NIT4 – Bifunctional nitrilase/nitrile hydratase NIT4, Arabidopsis thaliana [P46011]

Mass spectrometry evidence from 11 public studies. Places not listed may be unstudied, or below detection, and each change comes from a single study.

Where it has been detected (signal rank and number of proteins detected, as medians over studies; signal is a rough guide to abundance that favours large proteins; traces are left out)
- seed  #810 of 7800 (1 study)
- seedling (Arabidopsis thaliana with Actinacidiphila bryophytorum)  #1000 of 2400 (1 study)
- seedling (Arabidopsis thaliana with Actinacidiphila cocklensis)  #1100 of 2400 (1 study)
- seedling  #2700 of 4300 (3 studies, 1200 to 3700)

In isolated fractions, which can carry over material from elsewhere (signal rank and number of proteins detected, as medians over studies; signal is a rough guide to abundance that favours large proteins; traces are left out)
- cultured cells, clathrin-coated vesicles  #680 of 3400 (1 study)
- cell suspension culture, soluble fraction  #1800 of 6000 (1 study)

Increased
- ciaf1-1 mutant vs wild type Col-0, in leaves of mature rosette of Arabidopsis thaliana: 1.4× (n=2)
- snap33-1 mutant vs wild type, in 12-day-old Arabidopsis thaliana seedlings: 3.7× (n=3)
- var1-1 mutant vs wild type, under cold stress at 12 °C, in whole Arabidopsis thaliana plants: 5.2× (n=3)
- nitrogen starvation vs control with nitrogen, in Arabidopsis thaliana Col-0 plants: quantified only in nitrogen starvation (n=4)
- nitrogen starvation vs control with nitrogen, in atg5 knockout, in Arabidopsis thaliana plants: 50× (n=4)
- nitrogen starvation vs control with nitrogen, in atg8 nine-gene mutant, in Arabidopsis thaliana plants: quantified only in atg8 N starvation (n=4)

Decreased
- imbibed (48 h) vs freshly harvested seeds, polysomal fraction, in seeds of Arabidopsis thaliana accession Col-0: quantified only in Col FH poly (n=3)
- imbibed (48 h) vs after-ripened seeds, monosomal fraction, in seeds of Arabidopsis thaliana accession Cvi-0: quantified only in Cvi AR mono (n=3)